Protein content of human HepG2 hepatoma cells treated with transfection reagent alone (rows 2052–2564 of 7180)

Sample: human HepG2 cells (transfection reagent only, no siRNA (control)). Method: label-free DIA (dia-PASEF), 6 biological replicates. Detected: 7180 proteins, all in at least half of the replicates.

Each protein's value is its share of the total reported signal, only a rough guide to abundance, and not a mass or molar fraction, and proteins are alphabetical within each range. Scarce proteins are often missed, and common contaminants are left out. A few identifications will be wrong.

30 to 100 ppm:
gene	description
AAAS	Aladin
AAR2	Protein AAR2 homolog
AARS2	Alanine--tRNA ligase, mitochondrial
AASDHPPT	L-aminoadipate-semialdehyde dehydrogenase-phosphopantetheinyl transferase
AASS	Alpha-aminoadipic semialdehyde synthase, mitochondrial
ABCF2	ATP-binding cassette sub-family F member 2
ABI1	Abl interactor 1
ABT1	Activator of basal transcription 1
ACACA	Acetyl-CoA carboxylase 1
ACAD9	Complex I assembly factor ACAD9, mitochondrial
ACSS2	Acetyl-coenzyme A synthetase, cytoplasmic
ADD3	Gamma-adducin
ADH4	All-trans-retinol dehydrogenase [NAD(+)] ADH4
ADNP	Activity-dependent neuroprotector homeobox protein
AGAP3	Arf-GAP with GTPase, ANK repeat and PH domain-containing protein 3
AGFG2	Arf-GAP domain and FG repeat-containing protein 2
AHCTF1	Protein ELYS
AHCYL1	S-adenosylhomocysteine hydrolase-like protein 1
AIMP2	Aminoacyl tRNA synthase complex-interacting multifunctional protein 2
AIP	AH receptor-interacting protein
AKAP12	A-kinase anchor protein 12
AKAP8	A-kinase anchor protein 8
ALG2	Alpha-1,3/1,6-mannosyltransferase ALG2
ANKRD17	Ankyrin repeat domain-containing protein 17
ANXA3	Annexin A3
AP1G1	AP-1 complex subunit gamma-1
AP3D1	AP-3 complex subunit delta-1
AP3M1	AP-3 complex subunit mu-1
AP3S1	AP-3 complex subunit sigma-1
APOO	MICOS complex subunit MIC26
AQR	RNA helicase aquarius
ARFGAP2	ADP-ribosylation factor GTPase-activating protein 2
ARFGAP3	ADP-ribosylation factor GTPase-activating protein 3
ARHGAP1	Rho GTPase-activating protein 1
ARHGAP17	Rho GTPase-activating protein 17
ARHGEF28	Rho guanine nucleotide exchange factor 28
ARID1A	AT-rich interactive domain-containing protein 1A
ARL2	ADP-ribosylation factor-like protein 2
ASH2L	Set1/Ash2 histone methyltransferase complex subunit ASH2
ASL	Argininosuccinate lyase
ASNS	Asparagine synthetase [glutamine-hydrolyzing]
ASRGL1	Isoaspartyl peptidase/L-asparaginase
ATAD2	ATPase family AAA domain-containing protein 2
ATF1	Cyclic AMP-dependent transcription factor ATF-1
ATG4B	Cysteine protease ATG4B
ATG9A	Autophagy-related protein 9A
ATP6V0A1	V-type proton ATPase 116 kDa subunit a 1
ATP6V1H	V-type proton ATPase subunit H
ATPAF2	ATP synthase mitochondrial F1 complex assembly factor 2
ATXN10	Ataxin-10
ATXN2	Ataxin-2
B2M	Beta-2-microglobulin
B4GALT1	Beta-1,4-galactosyltransferase 1
B4GAT1	Beta-1,4-glucuronyltransferase 1
BACC1	BPTF-associated chromatin complex component 1
BANF1	Barrier-to-autointegration factor
BCAT1	Branched-chain-amino-acid aminotransferase, cytosolic
BCL2L1	Bcl-2-like protein 1
BCL7C	B-cell CLL/lymphoma 7 protein family member C
BLMH	Bleomycin hydrolase
BLVRB	Flavin reductase (NADPH)
BPNT1	3'(2'),5'-bisphosphate nucleotidase 1
BPNT2	Golgi-resident adenosine 3',5'-bisphosphate 3'-phosphatase
BRD4	Bromodomain-containing protein 4
BRI3BP	BRI3-binding protein
C11orf54	Ester hydrolase C11orf54
C19orf53	Leydig cell tumor 10 kDa protein homolog
CAD	Multifunctional protein CAD
CAPG	Macrophage-capping protein
CAPZA2	F-actin-capping protein subunit alpha-2
CARM1	Histone-arginine methyltransferase CARM1
CARS2	Probable cysteine--tRNA ligase, mitochondrial
CBR3	Carbonyl reductase [NADPH] 3
CBX5	Chromobox protein homolog 5
CCDC59	Thyroid transcription factor 1-associated protein 26
CCDC6	Coiled-coil domain-containing protein 6
CCDC88A	Girdin
CCDC9	Coiled-coil domain-containing protein 9
CDK5RAP1	Mitochondrial tRNA methylthiotransferase CDK5RAP1
CDV3	Protein CDV3 homolog
CEMIP2	Cell surface hyaluronidase CEMIP2
CETN2	Centrin-2
CHAF1B	Chromatin assembly factor 1 subunit B
CHD2	Chromodomain-helicase-DNA-binding protein 2
CHID1	Chitinase domain-containing protein 1
CHMP1B	Charged multivesicular body protein 1b
CHMP3	Charged multivesicular body protein 3
CHMP6	Charged multivesicular body protein 6
CISD1	CDGSH iron-sulfur domain-containing protein 1
CIT	Citron Rho-interacting kinase
CKS1B	Cyclin-dependent kinases regulatory subunit 1
CLASP2	CLIP-associating protein 2
CLPP	ATP-dependent Clp protease proteolytic subunit, mitochondrial
CLTB	Clathrin light chain B
CMC2	COX assembly mitochondrial protein 2 homolog
CNOT1	CCR4-NOT transcription complex subunit 1
CNPY3	Protein canopy homolog 3
COA3	Cytochrome c oxidase assembly factor 3 homolog, mitochondrial
COASY	Bifunctional coenzyme A synthase
COL18A1	Collagen alpha-1(XVIII) chain
COPS2	COP9 signalosome complex subunit 2
COPS3	COP9 signalosome complex subunit 3
COPS4	COP9 signalosome complex subunit 4
COPS6	COP9 signalosome complex subunit 6
COPZ1	Coatomer subunit zeta-1
COX7A2L	Cytochrome c oxidase subunit 7A2-like, mitochondrial
CRAT	Carnitine O-acetyltransferase
CRELD2	Protein disulfide isomerase CRELD2
CRNKL1	Crooked neck-like protein 1
CRTAP	Cartilage-associated protein
CSK	Tyrosine-protein kinase CSK
CSRP1	Cysteine and glycine-rich protein 1
CTDSPL2	CTD small phosphatase-like protein 2
CTNNA1	Catenin alpha-1
CTR9	RNA polymerase-associated protein CTR9 homolog
CUL1	Cullin-1
CUL4A	Cullin-4A
CUTC	Copper homeostasis protein cutC homolog
CWC15	Spliceosome-associated protein CWC15 homolog
CYB5R1	NADH-cytochrome b5 reductase 1
DAG1	Dystroglycan 1
DBNL	Drebrin-like protein
DCTN2	Dynactin subunit 2
DDB2	DNA damage-binding protein 2
DDX10	Probable ATP-dependent RNA helicase DDX10
DDX28	Probable ATP-dependent RNA helicase DDX28
DDX39A	ATP-dependent RNA helicase DDX39A
DDX3Y	ATP-dependent RNA helicase DDX3Y
DDX49	Probable ATP-dependent RNA helicase DDX49
DDX52	Probable ATP-dependent RNA helicase DDX52
DECR2	Peroxisomal 2,4-dienoyl-CoA reductase [(3E)-enoyl-CoA-producing]
DEF6	Differentially expressed in FDCP 6 homolog
DHRS7	Dehydrogenase/reductase SDR family member 7
DHRS7B	Dehydrogenase/reductase SDR family member 7B
DHX16	Pre-mRNA-splicing factor ATP-dependent RNA helicase DHX16
DHX38	Pre-mRNA-splicing factor ATP-dependent RNA helicase PRP16
DIS3	Exosome complex exonuclease RRP44
DMD	Dystrophin
DNAJC10	DnaJ homolog subfamily C member 10
DNAJC13	DnaJ homolog subfamily C member 13
DNAJC2	DnaJ homolog subfamily C member 2
DOCK7	Dedicator of cytokinesis protein 7
DTD1	D-aminoacyl-tRNA deacylase 1
ECPAS	Proteasome adapter and scaffold protein ECM29
EFHD2	EF-hand domain-containing protein D2
EI24	Etoposide-induced protein 2.4 homolog
EIF2B1	Translation initiation factor eIF2B subunit alpha
EIF2B5	Translation initiation factor eIF2B subunit epsilon
EIF4EBP1	Eukaryotic translation initiation factor 4E-binding protein 1
ELOA	Elongin-A
EMC2	ER membrane protein complex subunit 2
EMC4	ER membrane protein complex subunit 4
EMC8	ER membrane protein complex subunit 8
EPB41	Protein 4.1
EPDR1	Mammalian ependymin-related protein 1
ERLEC1	Endoplasmic reticulum lectin 1
FADS1	Acyl-CoA (8-3)-desaturase
FAHD1	Oxaloacetate tautomerase FAHD1, mitochondrial
FAM114A1	Protein NOXP20
FAM133B	Protein FAM133B
FAM98B	Protein FAM98B
FCF1	rRNA-processing protein FCF1 homolog
FERMT2	Fermitin family homolog 2
FKBP8	Peptidyl-prolyl cis-trans isomerase FKBP8
FKBP9	Peptidyl-prolyl cis-trans isomerase FKBP9
FMO5	Flavin-containing monooxygenase 5
FMR1	Fragile X messenger ribonucleoprotein 1
FN3K	Fructosamine-3-kinase
FOXK1	Forkhead box protein K1
FOXK2	Forkhead box protein K2
GATB	Glutamyl-tRNA(Gln) amidotransferase subunit B, mitochondrial
GBA1	Lysosomal acid glucosylceramidase
GEMIN2	Gem-associated protein 2
GLYR1	Cytokine-like nuclear factor N-PAC
GMPPA	Mannose-1-phosphate guanylyltransferase regulatory subunit alpha
GNB1	Guanine nucleotide-binding protein G(I)/G(S)/G(T) subunit beta-1
GNL2	Nucleolar GTP-binding protein 2
GNS	N-acetylglucosamine-6-sulfatase
GOLGA2	Golgin subfamily A member 2
GOLGA4	Golgin subfamily A member 4
GOLM2	Protein GOLM2
GPHN	Gephyrin
GSN	Gelsolin
GSTK1	Glutathione S-transferase kappa 1
GSTM3	Glutathione S-transferase Mu 3
GTF3C2	General transcription factor 3C polypeptide 2
GTF3C3	General transcription factor 3C polypeptide 3
GTPBP10	GTP-binding protein 10
GYG1	Glycogenin-1
HDGFL2	Hepatoma-derived growth factor-related protein 2
HNF4A	Hepatocyte nuclear factor 4-alpha
HNRNPLL	Heterogeneous nuclear ribonucleoprotein L-like
HPRT1	Hypoxanthine-guanine phosphoribosyltransferase
HPS5	BLOC-2 complex member HPS5
HS1BP3	HCLS1-binding protein 3
HSD17B2	17-beta-hydroxysteroid dehydrogenase type 2
HSD17B7	3-keto-steroid reductase/17-beta-hydroxysteroid dehydrogenase 7
HTATSF1	17S U2 SnRNP complex component HTATSF1
HTRA2	Serine protease HTRA2, mitochondrial
HTT	Huntingtin
IGBP1	Immunoglobulin-binding protein 1
ILVBL	2-hydroxyacyl-CoA lyase 2
IMP3	U3 small nucleolar ribonucleoprotein protein IMP3
IMPA1	Inositol monophosphatase 1
IPO9	Importin-9
IRGQ	Immunity-related GTPase family Q protein
ITPRID2	Protein ITPRID2
JMJD6	Bifunctional arginine demethylase and lysyl-hydroxylase JMJD6
KCT2	Keratinocyte-associated transmembrane protein 2
KDM1A	Lysine-specific histone demethylase 1A
KLC1	Kinesin light chain 1
KNOP1	Lysine-rich nucleolar protein 1
KPNA1	Importin subunit alpha-5
LAMTOR5	Ragulator complex protein LAMTOR5
LAS1L	Ribosomal biogenesis protein LAS1L
LEO1	RNA polymerase-associated protein LEO1
LGALS3	Galectin-3
LGMN	Legumain
LIG1	DNA ligase 1
LMAN2L	VIP36-like protein
LNPEP	Leucyl-cystinyl aminopeptidase
LPCAT1	Lysophosphatidylcholine acyltransferase 1
LPP	Lipoma-preferred partner
LRRFIP1	Leucine-rich repeat flightless-interacting protein 1
LSM3	U6 snRNA-associated Sm-like protein LSm3
LSM8	U6 snRNA-associated Sm-like protein LSm8
M6PR	Cation-dependent mannose-6-phosphate receptor
MAIP1	m-AAA protease-interacting protein 1, mitochondrial
MAK16	Protein MAK16 homolog
MAN2A1	Alpha-mannosidase 2
MAOA	Amine oxidase [flavin-containing] A
MAP1B	Microtubule-associated protein 1B
MAP1LC3B2	Microtubule-associated protein 1 light chain 3 beta 2
MAP4K4	Mitogen-activated protein kinase kinase kinase kinase 4
MAPK3	Mitogen-activated protein kinase 3
MBNL1	Muscleblind-like protein 1
MCEE	Methylmalonyl-CoA epimerase, mitochondrial
MCMBP	Mini-chromosome maintenance complex-binding protein
MCU	Calcium uniporter protein, mitochondrial
MDN1	Midasin
ME2	NAD-dependent malic enzyme, mitochondrial
MFN2	Mitofusin-2
MGA	MAX gene-associated protein
MIA2	Melanoma inhibitory activity protein 2
MIA3	Transport and Golgi organization protein 1 homolog
MIX23	Protein MIX23
MMAB	Corrinoid adenosyltransferase MMAB
MOV10	Helicase MOV-10
MRPL10	Large ribosomal subunit protein uL10m
MRPL2	Large ribosomal subunit protein uL2m
MRPL28	Large ribosomal subunit protein bL28m
MRPL34	Large ribosomal subunit protein bL34m
MRPL35	Large ribosomal subunit protein bL35m
MRPL42	Large ribosomal subunit protein mL42
MRPL44	Large ribosomal subunit protein mL44
MRPL48	Large ribosomal subunit protein mL48
MRPS10	Small ribosomal subunit protein uS10m
MRPS2	Small ribosomal subunit protein uS2m
MRPS35	Small ribosomal subunit protein mS35
MRRF	Ribosome-recycling factor, mitochondrial
MSH3	DNA mismatch repair protein Msh3
MT-ND4	NADH-ubiquinone oxidoreductase chain 4
MTA1	Metastasis-associated protein MTA1
MTARC1	Mitochondrial amidoxime-reducing component 1
MTFP1	Mitochondrial fission process protein 1
MTIF2	Translation initiation factor IF-2, mitochondrial
MTPN	Myotrophin
MTX1	Metaxin-1
MTX2	Metaxin-2
MYO18A	Unconventional myosin-XVIIIa
MYO1D	Unconventional myosin-Id
MYORG	Myogenesis-regulating glycosidase
NAA50	N-alpha-acetyltransferase 50
NADK2	NAD kinase 2, mitochondrial
NAE1	NEDD8-activating enzyme E1 regulatory subunit
NAGPA	N-acetylglucosamine-1-phosphodiester alpha-N-acetylglucosaminidase
NAPA	Alpha-soluble NSF attachment protein
NAPG	Gamma-soluble NSF attachment protein
NAXE	NAD(P)H-hydrate epimerase
NCAPD2	Condensin complex subunit 1
NCAPH	Condensin complex subunit 2
NCBP2	Nuclear cap-binding protein subunit 2
NCKAP1	Nck-associated protein 1
NDRG2	Protein NDRG2
NDUFAB1	Acyl carrier protein, mitochondrial
NDUFB9	NADH dehydrogenase [ubiquinone] 1 beta subcomplex subunit 9
NDUFS5	NADH dehydrogenase [ubiquinone] iron-sulfur protein 5
NDUFS6	NADH dehydrogenase [ubiquinone] iron-sulfur protein 6, mitochondrial
NECTIN2	Nectin-2
NELFE	Negative elongation factor E
NENF	Neudesin
NGDN	Neuroguidin
NIBAN2	Protein Niban 2
NID1	Nidogen-1
NOA1	Nitric oxide-associated protein 1
NOL4L	Nucleolar protein 4-like
NOP10	H/ACA ribonucleoprotein complex subunit 3
NOP53	Ribosome biogenesis protein NOP53
NOP9	Nucleolar protein 9
NPLOC4	Nuclear protein localization protein 4 homolog
NSA2	Ribosome biogenesis protein NSA2 homolog
NT5DC2	5'-nucleotidase domain-containing protein 2
NUBPL	Iron-sulfur cluster transfer protein NUBPL
NUP188	Nucleoporin NUP188
NUP210	Nuclear pore membrane glycoprotein 210
NUP43	Nucleoporin Nup43
NUP58	Nucleoporin p58/p45
NUP88	Nuclear pore complex protein Nup88
NXF1	Nuclear RNA export factor 1
ORC2	Origin recognition complex subunit 2
OS9	Protein OS-9
OSBP	Oxysterol-binding protein 1
OSTC	Oligosaccharyltransferase complex subunit OSTC
OXSR1	Serine/threonine-protein kinase OSR1
PAF1	RNA polymerase II-associated factor 1 homolog
PAM16	Mitochondrial import inner membrane translocase subunit TIM16
PAPOLA	Poly(A) polymerase alpha
PARN	Poly(A)-specific ribonuclease PARN
PBDC1	Protein PBDC1
PCCA	Propionyl-CoA carboxylase alpha chain, mitochondrial
PDLIM7	PDZ and LIM domain protein 7
PDPR	Pyruvate dehydrogenase phosphatase regulatory subunit, mitochondrial
PDS5A	Sister chromatid cohesion protein PDS5 homolog A
PDXP	Chronophin
PHC2	Polyhomeotic-like protein 2
PHF6	PHD finger protein 6
PHPT1	14 kDa phosphohistidine phosphatase
PIN1	Peptidyl-prolyl cis-trans isomerase NIMA-interacting 1
PITRM1	Presequence protease, mitochondrial
PKP2	Plakophilin-2
PKP3	Plakophilin-3
PLD3	5'-3' exonuclease PLD3
PLRG1	Pleiotropic regulator 1
PLXNB2	Plexin-B2
POGLUT3	Protein O-glucosyltransferase 3
POLD2	DNA polymerase delta subunit 2
POLR1D	DNA-directed RNA polymerases I and III subunit RPAC2
POLR1E	DNA-directed RNA polymerase I subunit RPA49
POLR2H	DNA-directed RNA polymerases I, II, and III subunit RPABC3
POMT1	Protein O-mannosyl-transferase 1
PPA2	Inorganic pyrophosphatase 2, mitochondrial
PPID	Peptidyl-prolyl cis-trans isomerase D
PPIE	Peptidyl-prolyl cis-trans isomerase E
PPIH	Peptidyl-prolyl cis-trans isomerase H
PPME1	Protein phosphatase methylesterase 1
PPP1CC	Serine/threonine-protein phosphatase PP1-gamma catalytic subunit
PPP1R12A	Protein phosphatase 1 regulatory subunit 12A
PPP1R13B	Apoptosis-stimulating of p53 protein 1
PPP1R8	Nuclear inhibitor of protein phosphatase 1
PPP3CA	Protein phosphatase 3 catalytic subunit alpha
PRCP	Lysosomal Pro-X carboxypeptidase
PREP	Prolyl endopeptidase
PRKCA	Protein kinase C alpha type
PRKRA	Interferon-inducible double-stranded RNA-dependent protein kinase activator A
PRORP	Mitochondrial ribonuclease P catalytic subunit
PRP4K	Serine/threonine-protein kinase PRP4 homolog
PRPF31	U4/U6 small nuclear ribonucleoprotein Prp31
PRPS2	Ribose-phosphate pyrophosphokinase 2
PRRC2A	Protein PRRC2A
PSAP	Prosaposin
PSME4	Proteasome activator complex subunit 4
PTGES2	Prostaglandin E synthase 2
PTGR1	Prostaglandin reductase 1
PTTG1IP	Pituitary tumor-transforming gene 1 protein-interacting protein
PUS1	Pseudouridylate synthase 1 homolog
PVR	Poliovirus receptor
QRICH1	Transcriptional regulator QRICH1
QSOX2	Sulfhydryl oxidase 2
QTRT1	Queuine tRNA-ribosyltransferase catalytic subunit 1
RAB32	Ras-related protein Rab-32
RAB35	Ras-related protein Rab-35
RABAC1	Prenylated Rab acceptor protein 1
RAD21	Double-strand-break repair protein rad21 homolog
RAMAC	RNA guanine-N7 methyltransferase activating subunit
RANBP3	Ran-binding protein 3
RBFOX2	RNA binding protein fox-1 homolog 2
RCOR1	REST corepressor 1
RDH13	Retinol dehydrogenase 13
REXO2	Oligoribonuclease, mitochondrial
REXO4	RNA exonuclease 4
RIF1	Telomere-associated protein RIF1
RIOX2	Ribosomal oxygenase 2
RNF114	E3 ubiquitin-protein ligase RNF114
RNF149	E3 ubiquitin-protein ligase RNF149
RNMT	mRNA cap guanine-N(7) methyltransferase
RO60	RNA-binding protein RO60
RPIA	Ribose-5-phosphate isomerase
RPS19BP1	Active regulator of SIRT1
RSL24D1	Probable ribosome biogenesis protein RLP24
RSU1	Ras suppressor protein 1
RTF1	RNA polymerase-associated protein RTF1 homolog
RTF2	Replication termination factor 2
RTN3	Reticulon-3
RTN4IP1	NAD(P)H oxidoreductase RTN4IP1, mitochondrial
S100A6	Protein S100-A6
SAMHD1	Deoxynucleoside triphosphate triphosphohydrolase SAMHD1
SAP30BP	SAP30-binding protein
SARDH	Sarcosine dehydrogenase, mitochondrial
SCAMP2	Secretory carrier-associated membrane protein 2
SCO2	Protein SCO2 homolog, mitochondrial
SCYL1	N-terminal kinase-like protein
SDAD1	Protein SDA1 homolog
SEC24A	Protein transport protein Sec24A
SELENOI	Ethanolaminephosphotransferase 1
SEPHS1	Selenide, water dikinase 1
SERPINE1	Plasminogen activator inhibitor 1
SF3B5	Splicing factor 3B subunit 5
SFT2D3	Vesicle transport protein SFT2C
SH3BGRL3	SH3 domain-binding glutamic acid-rich-like protein 3
SH3GLB1	Endophilin-B1
SHPK	Sedoheptulokinase
SHTN1	Shootin-1
SLC25A20	Mitochondrial carnitine/acylcarnitine carrier protein
SLC25A22	Mitochondrial glutamate carrier 1
SLC27A2	Long-chain fatty acid transport protein 2
SLC27A4	Long-chain fatty acid transport protein 4
SLC37A4	Glucose-6-phosphate exchanger SLC37A4
SLC38A5	Sodium-coupled neutral amino acid transporter 5
SLC5A6	Sodium-dependent multivitamin transporter
SLX9	Ribosome biogenesis protein SLX9 homolog
SMARCE1	SWI/SNF-related matrix-associated actin-dependent regulator of chromatin subfamily E member 1
SMCHD1	Structural maintenance of chromosomes flexible hinge domain-containing protein 1
SMPD4	Sphingomyelin phosphodiesterase 4
SMS	Spermine synthase
SMYD5	Protein-lysine N-trimethyltransferase SMYD5
SNRPF	Small nuclear ribonucleoprotein F
SNX6	Sorting nexin-6
SPAG9	C-Jun-amino-terminal kinase-interacting protein 4
SPOUT1	28S rRNA (uridine-N(3))-methyltransferase
SPR	Sepiapterin reductase
SPRYD4	SPRY domain-containing protein 4
SPTLC1	Serine palmitoyltransferase 1
SQLE	Squalene monooxygenase
SRSF4	Serine/arginine-rich splicing factor 4
ST6GAL1	Beta-galactoside alpha-2,6-sialyltransferase 1
STEAP3	Metalloreductase STEAP3
STK26	Serine/threonine-protein kinase 26
STRBP	Spermatid perinuclear RNA-binding protein
SUGP2	SURP and G-patch domain-containing protein 2
SUOX	Sulfite oxidase, mitochondrial
SUPT5H	Transcription elongation factor SPT5
SYPL1	Synaptophysin-like protein 1
TAGLN2	Transgelin-2
TARS2	Threonine--tRNA ligase, mitochondrial
TBC1D4	TBC1 domain family member 4
TBL1XR1	F-box-like/WD repeat-containing protein TBL1XR1
TCAF1	TRPM8 channel-associated factor 1
TERF2	Telomeric repeat-binding factor 2
TES	Testin
TEX264	Testis-expressed protein 264
TGFBR3	Transforming growth factor beta receptor type 3
THEM6	Protein THEM6
THOC5	THO complex subunit 5
THYN1	Thymocyte nuclear protein 1
TIMM17A	Mitochondrial import inner membrane translocase subunit Tim17-A
TIMM21	Mitochondrial import inner membrane translocase subunit Tim21
TIMM9	Mitochondrial import inner membrane translocase subunit Tim9
TLE1	Transducin-like enhancer protein 1
TM7SF2	Delta(14)-sterol reductase TM7SF2
TMBIM1	Protein lifeguard 3
TMEM115	Transmembrane protein 115
TMEM126A	Transmembrane protein 126A
TMEM167A	Protein kish-A
TMEM245	Transmembrane protein 245
TMEM30A	Cell cycle control protein 50A
TMUB1	Transmembrane and ubiquitin-like domain-containing protein 1
TNRC18	Trinucleotide repeat-containing gene 18 protein
TNS3	Tensin-3
TOLLIP	Toll-interacting protein
TOM1	Target of Myb1 membrane trafficking protein
TOP2B	DNA topoisomerase 2-beta
TPD52	Tumor protein D52
TRAPPC3	Trafficking protein particle complex subunit 3
TRMT1L	tRNA (guanine(27)-N(2))-dimethyltransferase
TRUB1	Pseudouridylate synthase TRUB1
TSNAX	Translin-associated protein X
TTC13	Tetratricopeptide repeat protein 13
TUBB1	Tubulin beta-1 chain
TUBB8B	Tubulin beta 8B
TWF1	Twinfilin-1
TYMS	Thymidylate synthase
UBA6	Ubiquitin-like modifier-activating enzyme 6
UBAP2	Ubiquitin-associated protein 2
UBE2E1	Ubiquitin-conjugating enzyme E2 E1
UBE2G2	Ubiquitin-conjugating enzyme E2 G2
UBE2K	Ubiquitin-conjugating enzyme E2 K
UBE2O	(E3-independent) E2 ubiquitin-conjugating enzyme
UBL5	Ubiquitin-like protein 5
UCHL3	Ubiquitin carboxyl-terminal hydrolase isozyme L3
UGT2A3	UDP-glucuronosyltransferase 2A3
UHRF1	E3 ubiquitin-protein ligase UHRF1
UNG	Uracil-DNA glycosylase
UTP20	Small subunit processome component 20 homolog
UTP25	U3 small nucleolar RNA-associated protein 25 homolog
VBP1	Prefoldin subunit 3
VEZF1	Vascular endothelial zinc finger 1
VPS4B	Vacuolar protein sorting-associated protein 4B
WDR74	WD repeat-containing protein 74
WDR82	WD repeat-containing protein 82
WNK1	Serine/threonine-protein kinase WNK1
WRNIP1	ATPase WRNIP1
WTAP	Pre-mRNA-splicing regulator WTAP
XRCC1	DNA repair protein XRCC1
XYLB	Xylulose kinase
YIPF3	Protein YIPF3
YIPF4	Protein YIPF4
YIPF5	Protein YIPF5
YTHDC1	YTH domain-containing protein 1
ZC3H18	Zinc finger CCCH domain-containing protein 18
ZFPL1	Zinc finger protein-like 1
ZNF318	Zinc finger protein 318
ZNF512B	Zinc finger protein 512B
ZRANB2	Zinc finger Ran-binding domain-containing protein 2